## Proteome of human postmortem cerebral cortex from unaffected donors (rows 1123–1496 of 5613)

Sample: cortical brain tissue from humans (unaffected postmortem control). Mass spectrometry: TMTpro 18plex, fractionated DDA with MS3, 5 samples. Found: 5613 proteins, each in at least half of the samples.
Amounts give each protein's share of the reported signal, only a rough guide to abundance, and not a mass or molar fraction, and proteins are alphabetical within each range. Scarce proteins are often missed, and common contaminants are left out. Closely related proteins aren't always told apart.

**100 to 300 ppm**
• ABLIM1 – Actin-binding LIM protein 1
• ACACA – Acetyl-CoA carboxylase 1
• ACADM – Medium-chain specific acyl-CoA dehydrogenase, mitochondrial
• ACADSB – Short/branched chain specific acyl-CoA dehydrogenase, mitochondrial
• ACOT13 – Acyl-coenzyme A thioesterase 13
• ACSL3 – Fatty acid CoA ligase Acsl3
• ACSL6 – Long-chain-fatty-acid--CoA ligase 6
• ADAM23 – Disintegrin and metalloproteinase domain-containing protein 23
• ADAP1 – Arf-GAP with dual PH domain-containing protein 1
• AFDN – Afadin
• AGAP2 – Arf-GAP with GTPase, ANK repeat and PH domain-containing protein 2
• AGAP3 – Arf-GAP with GTPase, ANK repeat and PH domain-containing protein 3
• AGRN – Agrin
• AKAP5 – A-kinase anchor protein 5
• AKR1C3 – Aldo-keto reductase family 1 member C3
• ALAD – Delta-aminolevulinic acid dehydratase
• ANLN – Anillin
• ANXA11 – Annexin A11
• AP2S1 – AP-2 complex subunit sigma
• APMAP – Adipocyte plasma membrane-associated protein
• APPL1 – DCC-interacting protein 13-alpha
• ARF5 – ADP-ribosylation factor 5
• ARFGAP1 – ADP-ribosylation factor GTPase-activating protein 1
• ARFGEF2 – Brefeldin A-inhibited guanine nucleotide-exchange protein 2
• ARHGAP44 – Rho GTPase-activating protein 44
• ARL6IP5 – PRA1 family protein 3
• ASAH1 – Acid ceramidase
• ASAP1 – Arf-GAP with SH3 domain, ANK repeat and PH domain-containing protein 1
• ASRGL1 – Isoaspartyl peptidase/L-asparaginase
• ATP5MG – ATP synthase F(0) complex subunit g, mitochondrial
• ATP6AP1 – V-type proton ATPase subunit S1
• ATP9A – Probable phospholipid-transporting ATPase IIA
• BCAS1 – Breast carcinoma-amplified sequence 1
• BRAF – Serine/threonine-protein kinase B-raf
• CALB2 – Calretinin
• CALU – Calumenin
• CAMKK2 – Calcium/calmodulin-dependent protein kinase kinase 2
• CAPZA1 – F-actin-capping protein subunit alpha-1
• CAVIN1 – Caveolae-associated protein 1
• CCDC6 – Coiled-coil domain-containing protein 6
• CDH2 – Cadherin-2
• CEP170B – Centrosomal protein of 170 kDa protein B
• CHN1 – N-chimaerin
• CHORDC1 – Cysteine and histidine-rich domain-containing protein 1
• CLU – Clusterin
• CMAS – N-acylneuraminate cytidylyltransferase
• CNN1 – Calponin-1
• COL14A1 – Collagen alpha-1(XIV) chain
• COMT – Catechol O-methyltransferase
• COPA – Coatomer subunit alpha
• COPS6 – COP9 signalosome complex subunit 6
• COX7A2L – Cytochrome c oxidase subunit 7A2-like, mitochondrial
• CPE – Carboxypeptidase E
• CRACDL – CRACD-like protein
• CRYL1 – Lambda-crystallin homolog
• CSNK2A1/CSNK2A3 – Casein kinase II subunit alpha
• CST3 – Cystatin-C
• CUL2 – Cullin-2
• CXADR – Coxsackievirus and adenovirus receptor
• DCTN3 – Dynactin subunit 3
• DDT/DDTL – D-dopachrome decarboxylase
• DLG1 – Disks large homolog 1
• DLGAP1 – Disks large-associated protein 1
• DYNC1I2 – Cytoplasmic dynein 1 intermediate chain 2
• EEF1D – Elongation factor 1-delta
• EIF2S2 – Eukaryotic translation initiation factor 2 subunit 2
• EIF2S3/EIF2S3B – Eukaryotic translation initiation factor 2 subunit 3
• EIF3B – Eukaryotic translation initiation factor 3 subunit B
• EIF3J – Eukaryotic translation initiation factor 3 subunit J
• EIF4G2 – Eukaryotic translation initiation factor 4 gamma 2
• EIF5 – Eukaryotic translation initiation factor 5
• ELAVL1 – ELAV-like protein 1
• ELAVL4 – ELAV-like protein 4
• ELOB – Elongin-B
• ERMN – Ermin
• ERP29 – Endoplasmic reticulum resident protein 29
• ERP44 – Endoplasmic reticulum resident protein 44
• ESYT1 – Extended synaptotagmin-1
• ETFDH – Electron transfer flavoprotein-ubiquinone oxidoreductase, mitochondrial
• EXOC1 – Exocyst complex component 1
• EXOC4 – Exocyst complex component 4
• EXOC5 – Exocyst complex component 5
• FDPS – Farnesyl pyrophosphate synthase
• FERMT2 – Fermitin family homolog 2
• FN3K – Fructosamine-3-kinase
• FYN – Tyrosine-protein kinase Fyn
• GABBR2 – Gamma-aminobutyric acid type B receptor subunit 2
• GC – Vitamin D-binding protein
• GET3 – ATPase GET3
• GMPS – GMP synthase [glutamine-hydrolyzing]
• GPD1 – Glycerol-3-phosphate dehydrogenase [NAD(+)], cytoplasmic
• GRIA3 – Glutamate receptor 3
• GRIN2B – Glutamate receptor ionotropic, NMDA 2B
• GSTT2B/GSTT2 – Glutathione S-transferase theta-2B
• GUCY1A2 – Guanylate cyclase soluble subunit alpha-2
• H1-0 – Histone H1.0
• HAPLN2 – Hyaluronan and proteoglycan link protein 2
• HEBP1 – Heme-binding protein 1
• HEPACAM – Hepatic and glial cell adhesion molecule
• HIP1R – Huntingtin-interacting protein 1-related protein
• HMGCS1 – Hydroxymethylglutaryl-CoA synthase, cytoplasmic
• HMOX2 – Heme oxygenase 2
• HSD17B12 – Very-long-chain 3-oxoacyl-CoA reductase
• HTT – Huntingtin
• IGHM – Immunoglobulin heavy constant mu
• ILF2 – Interleukin enhancer-binding factor 2
• IQSEC2 – IQ motif and SEC7 domain-containing protein 2
• ITGAV – Integrin alpha-V
• KCNAB2 – Voltage-gated potassium channel subunit beta-2
• KIF3A – Kinesin-like protein KIF3A
• KIF3C – Kinesin-like protein KIF3C
• LAMA2 – Laminin subunit alpha-2
• LARP1 – La-related protein 1
• LARS1 – Leucine--tRNA ligase, cytoplasmic
• LGI1 – Leucine-rich glioma-inactivated protein 1
• LHPP – Phospholysine phosphohistidine inorganic pyrophosphate phosphatase
• LIN7C – Protein lin-7 homolog C
• LMO7 – LIM domain only protein 7
• MACROH2A1 – Core histone macro-H2A.1
• MAPRE1 – Microtubule-associated protein RP/EB family member 1
• MARS1 – Methionine--tRNA ligase, cytoplasmic
• MFN2 – Mitofusin-2
• MGLL – Monoglyceride lipase
• MMUT – Methylmalonyl-CoA mutase, mitochondrial
• MTDH – Protein LYRIC
• MYLK – Myosin light chain kinase, smooth muscle
• MYO1D – Unconventional myosin-Id
• NADK2 – NAD kinase 2, mitochondrial
• NAP1L1 – Nucleosome assembly protein 1-like 1
• NAXE – NAD(P)H-hydrate epimerase
• NBEA – Neurobeachin
• NCS1 – Neuronal calcium sensor 1
• NDRG4 – Protein NDRG4
• NDUFB4 – NADH dehydrogenase [ubiquinone] 1 beta subcomplex subunit 4
• NF1 – Neurofibromin
• NFS1 – Cysteine desulfurase
• NRN1 – Neuritin
• NSFL1C – NSFL1 cofactor p47
• NUDCD3 – NudC domain-containing protein 3
• OGA – Protein O-GlcNAcase
• OSBPL1A – Oxysterol-binding protein-related protein 1
• PCCB – Propionyl-CoA carboxylase beta chain, mitochondrial
• PCSK1N – ProSAAS
• PCYT2 – Ethanolamine-phosphate cytidylyltransferase
• PDAP1 – 28 kDa heat- and acid-stable phosphoprotein
• PDCD5 – Programmed cell death protein 5
• PDIA6 – Protein disulfide-isomerase A6
• PDK3 – [Pyruvate dehydrogenase (acetyl-transferring)] kinase isozyme 3, mitochondrial
• PEPD – Xaa-Pro dipeptidase
• PEX5L – PEX5-related protein
• PFDN2 – Prefoldin subunit 2
• PFDN6 – Prefoldin subunit 6
• PGAM5 – Serine/threonine-protein phosphatase PGAM5, mitochondrial
• PIP4K2A – Phosphatidylinositol 5-phosphate 4-kinase type-2 alpha
• PITHD1 – PITH domain-containing protein 1
• PITRM1 – Presequence protease, mitochondrial
• PLCD1 – 1-phosphatidylinositol 4,5-bisphosphate phosphodiesterase delta-1
• PLPBP – Pyridoxal phosphate homeostasis protein
• PMP2 – Myelin P2 protein
• POR – NADPH--cytochrome P450 reductase
• PPP2R5D – Serine/threonine-protein phosphatase 2A 56 kDa regulatory subunit delta isoform
• PRKACA – cAMP-dependent protein kinase catalytic subunit alpha
• PRKAR2A – cAMP-dependent protein kinase type II-alpha regulatory subunit
• PRKCSH – Glucosidase 2 subunit beta
• PRXL2A – Peroxiredoxin-like 2A
• PSIP1 – PC4 and SFRS1-interacting protein
• PSMA2 – Proteasome subunit alpha type-2
• PSMA3 – Proteasome subunit alpha type-3
• PSMA6 – Proteasome subunit alpha type-6
• PSMA7 – Proteasome subunit alpha type-7
• PSMD13 – 26S proteasome non-ATPase regulatory subunit 13
• PSMD6 – 26S proteasome non-ATPase regulatory subunit 6
• PTGR1 – Prostaglandin reductase 1
• PYGL – Glycogen phosphorylase, liver form
• RAB18 – Ras-related protein Rab-18
• RAB3C – Ras-related protein Rab-3C
• RAB3GAP1 – Rab3 GTPase-activating protein catalytic subunit
• RAB6B – Ras-related protein Rab-6B
• RAD23A – UV excision repair protein RAD23 homolog A
• RAP1GAP – Rap1 GTPase-activating protein 1
• RCN2 – Reticulocalbin-2
• RFTN1 – Raftlin
• RHEB – GTP-binding protein Rheb
• RIDA – 2-iminobutanoate/2-iminopropanoate deaminase
• RMDN3 – Regulator of microtubule dynamics protein 3
• RPL11 – Large ribosomal subunit protein uL5
• RPL12 – Large ribosomal subunit protein uL11
• RPL13 – Large ribosomal subunit protein eL13
• RPL13A – Large ribosomal subunit protein uL13
• RPL14 – Large ribosomal subunit protein eL14
• RPL15 – Large ribosomal subunit protein eL15
• RPL23A – Large ribosomal subunit protein uL23
• RPL24 – Large ribosomal subunit protein eL24
• RPL26/RPL26L1 – Large ribosomal subunit protein uL24
• RPL32 – Large ribosomal subunit protein eL32
• RPL7 – Large ribosomal subunit protein uL30
• RPL8 – Large ribosomal subunit protein uL2
• RPLP2 – Large ribosomal subunit protein P2
• RPS11 – Small ribosomal subunit protein uS17
• RPS12 – Small ribosomal subunit protein eS12
• RPS15A – Small ribosomal subunit protein uS8
• RPS17 – Small ribosomal subunit protein eS17
• RPS18 – Small ribosomal subunit protein uS13
• RPS19 – Small ribosomal subunit protein eS19
• RPS5 – Small ribosomal subunit protein uS7
• RPSA/RPSA2 – Small ribosomal subunit protein uS2
• SARS2 – Serine--tRNA ligase, mitochondrial
• SBDS – Ribosome maturation protein SBDS
• SBF1 – Myotubularin-related protein 5
• SCAI – Protein SCAI
• SCG3 – Secretogranin-3
• SCP2 – Sterol carrier protein 2
• SERBP1 – SERPINE1 mRNA-binding protein 1
• SET – Protein SET
• SH3KBP1 – SH3 domain-containing kinase-binding protein 1
• SLC1A4 – Neutral amino acid transporter A
• SPARCL1 – SPARC-like protein 1
• SPTBN4 – Spectrin beta chain, non-erythrocytic 4
• SSB – Lupus La protein
• STX12 – Syntaxin-12
• STX7 – Syntaxin-7
• STXBP5 – Syntaxin-binding protein 5
• SYN3 – Synapsin-3
• TBCA – Tubulin-specific chaperone A
• TJP1 – Tight junction protein 1
• TJP2 – Tight junction protein 2
• TMED10 – Transmembrane emp24 domain-containing protein 10
• TOLLIP – Toll-interacting protein
• TOM1L2 – TOM1-like protein 2
• TPD52L2 – Tumor protein D54
• TRIM28 – Transcription intermediary factor 1-beta
• UGGT1 – UDP-glucose:glycoprotein glucosyltransferase 1
• UPF1 – Regulator of nonsense transcripts 1
• UQCRQ – Cytochrome b-c1 complex subunit 8
• UTRN – Utrophin
• VAT1 – Synaptic vesicle membrane protein VAT-1 homolog
• VBP1 – Prefoldin subunit 3
• VGF – Neurosecretory protein VGF
• VPS4A – Vacuolar protein sorting-associated protein 4A
• VPS50 – Syndetin
• VTA1 – Vacuolar protein sorting-associated protein VTA1 homolog
• WBP2 – WW domain-binding protein 2
• WDR37 – WD repeat-containing protein 37
• XPO7 – Exportin-7

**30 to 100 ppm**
• ACAD9 – Complex I assembly factor ACAD9, mitochondrial
• ACOT9 – Acyl-coenzyme A thioesterase 9, mitochondrial
• ACTG1 – Actin, cytoplasmic 2
• AHCYL2 – Adenosylhomocysteinase 3
• AIF1 – Allograft inflammatory factor 1
• AK4 – Adenylate kinase 4, mitochondrial
• APOD – Apolipoprotein D
• APOO – MICOS complex subunit MIC26
• APOOL – MICOS complex subunit MIC27
• ARCN1 – Coatomer subunit delta
• ARFGEF3 – Brefeldin A-inhibited guanine nucleotide-exchange protein 3
• BCAP29 – B-cell receptor-associated protein 29
• CACNB4 – Voltage-dependent L-type calcium channel subunit beta-4
• CAMSAP3 – Calmodulin-regulated spectrin-associated protein 3
• CAPN5 – Calpain-5
• CAPRIN1 – Caprin-1
• CCAR2 – Cell cycle and apoptosis regulator protein 2
• CD99L2 – CD99 antigen-like protein 2
• CLIP1 – CAP-Gly domain-containing linker protein 1
• CNN3 – Calponin-3
• CNTN2 – Contactin-2
• COL4A1 – Collagen alpha-1(IV) chain
• CRKL – Crk-like protein
• CUL4B – Cullin-4B
• CYB5R1 – NADH-cytochrome b5 reductase 1
• DCTN4 – Dynactin subunit 4
• DCTN6 – Dynactin subunit 6
• DDX6 – Probable ATP-dependent RNA helicase DDX6
• DNAJC11 – DnaJ homolog subfamily C member 11
• DPP3 – Dipeptidyl peptidase 3
• DUSP3 – Dual specificity protein phosphatase 3
• ENPP6 – Glycerophosphocholine cholinephosphodiesterase ENPP6
• EPDR1 – Mammalian ependymin-related protein 1
• ERH – Enhancer of rudimentary homolog
• ERLIN2 – Erlin-2
• EXOC2 – Exocyst complex component 2
• FECH – Ferrochelatase, mitochondrial
• FIS1 – Mitochondrial fission 1 protein
• FN3KRP – Ketosamine-3-kinase
• FSD1L – FSD1-like protein
• GNA13 – Guanine nucleotide-binding protein subunit alpha-13
• GNL1 – Guanine nucleotide-binding protein-like 1
• GNPDA1 – Glucosamine-6-phosphate deaminase 1
• GRM2 – Metabotropic glutamate receptor 2
• HDGF – Hepatoma-derived growth factor
• HDHD2 – Haloacid dehalogenase-like hydrolase domain-containing protein 2
• HDLBP – Vigilin
• HPCAL4 – Hippocalcin-like protein 4
• HPX – Hemopexin
• HSD17B10 – 3-hydroxyacyl-CoA dehydrogenase type-2
• IGHG3 – Immunoglobulin heavy constant gamma 3
• IST1 – IST1 homolog
• ITGB1 – Integrin beta-1
• KARS1 – Lysine--tRNA ligase
• KHDRBS1 – KH domain-containing, RNA-binding, signal transduction-associated protein 1
• KIF3B – Kinesin-like protein KIF3B
• KIF5B – Kinesin-1 heavy chain
• LRRC7 – Leucine-rich repeat-containing protein 7
• LZTFL1 – Leucine zipper transcription factor-like protein 1
• MAP1LC3B/MAP1LC3B2 – Microtubule-associated protein 1 light chain 3 beta
• MAP1S – Microtubule-associated protein 1S
• MAP2K2 – Dual specificity mitogen-activated protein kinase kinase 2
• MAP7D1 – MAP7 domain-containing protein 1
• MAPK3 – Mitogen-activated protein kinase 3
• MCCC2 – Methylcrotonoyl-CoA carboxylase beta chain, mitochondrial
• MPI – Mannose-6-phosphate isomerase
• MRAS – Ras-related protein M-Ras
• MVP – Major vault protein
• MYH14 – Myosin-14
• MYO6 – Unconventional myosin-VI
• NANS – N-acetylneuraminate-9-phosphate synthase
• NAXD – ATP-dependent (S)-NAD(P)H-hydrate dehydratase
• NDUFA13 – NADH dehydrogenase [ubiquinone] 1 alpha subcomplex subunit 13
• NDUFB11 – NADH dehydrogenase [ubiquinone] 1 beta subcomplex subunit 11, mitochondrial
• NECAB1 – N-terminal EF-hand calcium-binding protein 1
• NECAP1 – Adaptin ear-binding coat-associated protein 1
• NID1 – Nidogen-1
• NIPSNAP3A – Protein NipSnap homolog 3A
• NQO2 – Ribosyldihydronicotinamide dehydrogenase [quinone]
• NUDT4 – Diphosphoinositol polyphosphate phosphohydrolase 2
• ORM1 – Alpha-1-acid glycoprotein 1
• OSBP – Oxysterol-binding protein 1
• PCYOX1 – Prenylcysteine oxidase 1
• PDCD6 – Programmed cell death protein 6
• PGLS – 6-phosphogluconolactonase
• PIP4K2C – Phosphatidylinositol 5-phosphate 4-kinase type-2 gamma
• PITPNB – Phosphatidylinositol transfer protein beta isoform
• PPM1H – Protein phosphatase 1H
• PPP1R21 – Protein phosphatase 1 regulatory subunit 21
• PPP1R9B – Neurabin-2
• PRKAR1A – cAMP-dependent protein kinase type I-alpha regulatory subunit
• PSMB1 – Proteasome subunit beta type-1
• PSMD12 – 26S proteasome non-ATPase regulatory subunit 12
• PSMD14 – 26S proteasome non-ATPase regulatory subunit 14
• PSMD7 – 26S proteasome non-ATPase regulatory subunit 7
• PTPN23 – Tyrosine-protein phosphatase non-receptor type 23
• PVALB – Parvalbumin alpha
• RABGAP1 – Rab GTPase-activating protein 1
• RHOT1 – Mitochondrial Rho GTPase 1
• RPL10/RPL10L – Large ribosomal subunit protein uL16
• RPL18 – Large ribosomal subunit protein eL18
• RPL21 – Large ribosomal subunit protein eL21
• RPS20 – Small ribosomal subunit protein uS10
• RPS9 – Small ribosomal subunit protein uS4
• SACM1L – Phosphatidylinositol-3-phosphatase SAC1
• SAFB – Scaffold attachment factor B1
• SERPINC1 – Antithrombin-III
• SGTA – Small glutamine-rich tetratricopeptide repeat-containing protein alpha
• SGTB – Small glutamine-rich tetratricopeptide repeat-containing protein beta
• SH3BGRL2 – SH3 domain-binding glutamic acid-rich-like protein 2
• SLC2A3/SLC2A14 – Solute carrier family 2, facilitated glucose transporter member 3
• SLC44A1 – Choline transporter-like protein 1
• SLC4A1 – Band 3 anion transport protein
• SLC8A1 – Sodium/calcium exchanger 1
• SPAG9 – C-Jun-amino-terminal kinase-interacting protein 4
• SRGAP2 – SLIT-ROBO Rho GTPase-activating protein 2
• SRP9 – Signal recognition particle 9 kDa protein
• TANC2 – Protein TANC2
• TAOK1 – Serine/threonine-protein kinase TAO1
• TARS1 – Threonine--tRNA ligase 1, cytoplasmic
• TFG – Protein TFG
• TFRC – Transferrin receptor protein 1
• TIPRL – TIP41-like protein
• TPP1 – Tripeptidyl-peptidase 1
• TSFM – Elongation factor Ts, mitochondrial
• TTC7B – Tetratricopeptide repeat protein 7B
• TXNRD2 – Thioredoxin reductase 2, mitochondrial
• VPS26A – Vacuolar protein sorting-associated protein 26A
• VPS45 – Vacuolar protein sorting-associated protein 45
• VPS53 – Vacuolar protein sorting-associated protein 53 homolog